Root proteome of the Arabidopsis thaliana ctu2 tRNA-thiolation mutant compared with wild type (Col-0)

CTU2 works with CTU1 to add a sulfur atom to the uridine at the wobble position 34 of tRNAs that read lysine, glutamate and glutamine codons, a modification that helps ribosomes decode AAA, GAA and CAA. Roots of 15-day-old ctu2 mutant seedlings were compared with wild-type Col-0 roots grown the same way.

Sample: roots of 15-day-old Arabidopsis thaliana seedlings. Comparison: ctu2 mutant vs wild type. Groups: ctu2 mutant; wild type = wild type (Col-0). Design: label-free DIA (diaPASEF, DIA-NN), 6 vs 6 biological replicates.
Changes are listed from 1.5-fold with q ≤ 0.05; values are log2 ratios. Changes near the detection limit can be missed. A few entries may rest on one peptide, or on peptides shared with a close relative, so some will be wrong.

Of 4519 proteins tested, 17 were higher and 33 lower in “ctu2 mutant” than in “wild type”.

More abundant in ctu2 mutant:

| gene name | protein name | log2 fold change | replicates agreeing | q |
| --- | --- | --- | --- | --- |
| PDAT1 | Phospholipid:diacylglycerol acyltransferase 1 | +1.6 | 5/6 | 0.03 |
| ASN1 | Asparagine synthetase [glutamine-hydrolyzing] 1 | +1.1 | 5/6 | 0.03 |
| OSM34 | Osmotin-like protein OSM34 | +1.1 | 6/6 | 0.002 |
| POX1 | Proline dehydrogenase 1, mitochondrial | +1.0 | 6/6 | 0.002 |
| At1g29670 | GDSL esterase/lipase At1g29670 | +0.8 | 6/6 | 0.001 |
| RD29A | Low-temperature-induced 78 kDa protein | +0.8 | 6/6 | 0.002 |
| CHI-B | Basic endochitinase B | +0.8 | 6/6 | 8e-05 |
| LSM1B | Sm-like protein LSM1B | +0.8 | 6/6 | 0.003 |
| JAL44 | Jacalin-related lectin 44 | +0.7 | 4/4 | 0.02 |
| SUS3 | Sucrose synthase 3 | +0.7 | 6/6 | 4e-05 |
| UKL5 | Uridine kinase-like protein 5 | +0.7 | 6/6 | 0.03 |
| RPT5B | 26S proteasome regulatory subunit 6A homolog B | +0.7 | 6/6 | 7e-05 |
| NAS2 | Nicotianamine synthase 2 | +0.7 | 5/6 | 0.007 |
| ARPC1A | Actin-related protein 2/3 complex subunit 1A | +0.7 | 3/3 | 0.04 |
| MES9 | Methylesterase 9 | +0.6 | 6/6 | 4e-05 |
| RFS2 | Probable galactinol--sucrose galactosyltransferase 2 | +0.6 | 6/6 | 0.0007 |
| RPS9C | Small ribosomal subunit protein uS4y | +0.6 | 6/6 | 0.0007 |

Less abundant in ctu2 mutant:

| gene | protein name | log2 fold change | replicates agreeing | q |
| --- | --- | --- | --- | --- |
| ARP2 | Large ribosomal subunit protein uL3y | -3.2 | 6/6 | 1e-11 |
| IGMT1 | Indole glucosinolate O-methyltransferase 1 | -1.3 | 6/6 | 3e-05 |
| At3g28290/At3g28300 | UPF0496 protein At3g28290 | -1.1 | 6/6 | 3e-05 |
| RPS8B | Small ribosomal subunit protein eS8y | -1.0 | 2/2 | 0.01 |
| At4g08300 | WAT1-related protein At4g08300 | -1.0 | 4/4 | 0.0008 |
| DIR5 | Dirigent protein 5 | -1.0 | 6/6 | 1e-05 |
| NSP3 | Thiohydroximate-O-sulfate sulfur/sulfate-lyase (nitrile-forming) NSP3 | -0.9 | 6/6 | 4e-05 |
| MAM1 | Methylthioalkylmalate synthase 1, chloroplastic | -0.9 | 6/6 | 8e-05 |
| CYP79F2 | Hexahomomethionine N-hydroxylase | -0.8 | 6/6 | 9e-05 |
| BCAT4 | Methionine aminotransferase BCAT4 | -0.8 | 6/6 | 0.002 |
| At4g23590 | Probable aminotransferase TAT4 | -0.8 | 6/6 | 0.005 |
| GSTF6 | Glutathione S-transferase F6 | -0.8 | 6/6 | 0.0003 |
| LAMP1 | Probable glutamate carboxypeptidase LAMP1 | -0.8 | 6/6 | 0.005 |
| GULLO3 | L-gulonolactone oxidase 3 | -0.7 | 6/6 | 0.0001 |
| IGMT3/IGMT2 | Indole glucosinolate O-methyltransferase 3 | -0.7 | 6/6 | 0.0007 |
| DIR6 | Dirigent protein 6 | -0.7 | 6/6 | 2e-07 |
| MAM3 | Methylthioalkylmalate synthase 3, chloroplastic | -0.7 | 6/6 | 4e-05 |
| HSK | Homoserine kinase | -0.7 | 6/6 | 9e-05 |
| HMGB4 | High mobility group B protein 4 | -0.7 | 6/6 | 0.004 |
| LEC | Lectin-like protein LEC | -0.7 | 6/6 | 0.0003 |
| DEK3 | DEK domain-containing chromatin-associated protein 3 | -0.7 | 6/6 | 0.002 |
| At1g78830 | EP1-like glycoprotein 2 | -0.7 | 6/6 | 5e-05 |
| PER38 | Peroxidase 38 | -0.6 | 6/6 | 4e-05 |
| At5g37990 | Probable S-adenosylmethionine-dependent methyltransferase At5g37990 | -0.6 | 6/6 | 0.0003 |
| ERG | GTP-binding protein ERG | -0.6 | 6/6 | 0.008 |
| BGLU21 | Beta-glucosidase 21 | -0.6 | 6/6 | 9e-05 |
| TMN6 | Transmembrane 9 superfamily member 6 | -0.6 | 5/5 | 0.006 |
| PRS4 | Ribose-phosphate pyrophosphokinase 4 | -0.6 | 6/6 | 0.0002 |
| At1g48610 | Putative DNA-binding protein At1g48610 | -0.6 | 6/6 | 5e-05 |
| RPL18AC | Large ribosomal subunit protein eL20x | -0.6 | 6/6 | 0.0001 |
| UGT75B1 | UDP-glycosyltransferase 75B1 | -0.6 | 6/6 | 0.0002 |
| CYP83A1 | Cytochrome P450 83A1 | -0.6 | 6/6 | 0.0008 |
| CKL9 | Casein kinase 1-like protein 9 | -0.6 | 4/4 | 0.03 |

Several enzymes of methionine-derived aliphatic glucosinolate synthesis (BCAT4, MAM1, MAM3, CYP79F2) and indole glucosinolate methyltransferases are lower in the mutant, which fits a link between tRNA thiolation and sulfur-compound metabolism. Stress-associated proteins such as RD29A, OSM34, proline dehydrogenase and asparagine synthetase 1 are higher. The ribosomal protein paralog ARP2 (uL3y) shows by far the largest drop.